**Sus scrofa CPT2 Carnitine O-palmitoyltransferase 2, mitochondrial [F1S764]**

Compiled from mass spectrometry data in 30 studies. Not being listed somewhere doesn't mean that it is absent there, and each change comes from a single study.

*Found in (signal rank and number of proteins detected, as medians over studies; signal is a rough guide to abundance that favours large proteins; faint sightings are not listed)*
* left ventricle — no. 240 of 5000 (1 study)
* right ventricle — no. 260 of 5000 (1 study)
* left atrium — no. 340 of 5200 (1 study)
* right atrium — no. 390 of 5200 (1 study)
* anterior pituitary cells — no. 490 of 6400 (1 study)
* oocytes — no. 260 of 1700 (1 study)
* kidney — no. 460 of 3300 (1 study)
* liver — no. 540 of 3700 (2 studies, 250 to 830)
* heart left ventricle — no. 440 of 2400 (2 studies)
* heart — no. 520 of 2400 (1 study)
* pituitary gland — no. 920 of 6400 (1 study)
* bladder urothelium — no. 260 of 490 (1 study)
* duodenum — no. 720 of 3500 (1 study)
* skeletal muscle — no. 810 of 3000 (1 study)
* stomach fundus — no. 760 of 2400 (1 study)
* ileum — no. 960 of 3300 (1 study)
* jejunum — no. 600 of 1300 (1 study)
* proximal colon — no. 990 of 3500 (1 study)
* longissimus dorsi muscle — no. 1200 of 5100 (1 study)
* cecum — no. 1100 of 3500 (1 study)
* jejunum — no. 1100 of 3500 (1 study)
* pancreatic ductal organoids — no. 1700 of 8300 (1 study)
* lung — no. 1500 of 6100 (1 study)
* distal colon — no. 1100 of 3200 (1 study)
* peripheral blood mononuclear cells — no. 1100 of 2800 (1 study)
* jejunum (Sus scrofa domesticus with Porcine epidemic diarrhea virus) — no. 740 of 1300 (1 study)
* stomach pylorus — no. 1200 of 3000 (1 study)
* sperm — no. 930 of 1700 (1 study)
* lung — no. 1500 of 4600 (1 study)
* lung lower lobe — no. 1300 of 3200 (1 study)
* lung upper lobe — no. 1300 of 2900 (1 study)
* granulosa cells — no. 1500 of 3700 (2 studies, 930 to 2000)
* pancreas — no. 1900 of 6500 (2 studies, 1800 to 2100)
* breast — no. 1200 of 2200 (1 study)
* endometrium — no. 2100 of 5100 (1 study)
* caudate nucleus — no. 2200 of 5100 (1 study)
* artery — no. 1400 of 2100 (1 study)
* cerebral cortex — no. 2300 of 4600 (1 study)

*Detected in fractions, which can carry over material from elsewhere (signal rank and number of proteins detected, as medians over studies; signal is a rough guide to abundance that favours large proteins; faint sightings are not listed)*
* liver, microsomes — no. 390 of 1800 (1 study)
* liver, microsomes — no. 420 of 1600 (1 study)

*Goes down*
* PEDV infection vs uninfected control, in jejunum of 7-day-old piglets: 1.5× (n=7)
* 6 months vs 0 months old, small-body Lijiang pigs, in longissimus dorsi muscle of small-body Lijiang pigs: 2.1× (n=3)
* Duchenne muscular dystrophy model (DMD exon 52 deletion) vs wild type, in skeletal muscle (tibialis cranialis) of 3.5-month-old pigs: 3.1× (n=3)